== C01B10.10 – Carboxylesterase type B domain-containing protein in Caenorhabditis elegans ==

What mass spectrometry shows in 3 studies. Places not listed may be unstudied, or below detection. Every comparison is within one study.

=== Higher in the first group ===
UV-B (60 mJ/cm2, 6 h) vs mock treatment, in whole L1 larvae of Caenorhabditis elegans (wild type N2): 1.7x (n=5)
UV-B (60 mJ/cm2, 6 h) vs mock treatment, in whole L1 larvae of Caenorhabditis elegans lin-52(n771) mutants: 1.5x (n=5)
daf-2(e1370) vs wild type, both at day 15 of adulthood, in whole adult C. elegans worms: 6.3x (n=4)
adult day 12 vs adult day 2, both control RNAi, in whole adult Caenorhabditis elegans worms fed E. coli HT115: 4.1x (n=5)

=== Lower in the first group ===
tif-1A RNAi vs control RNAi at adult day 12, in whole adult Caenorhabditis elegans worms fed E. coli HT115: 1.5x (n=5)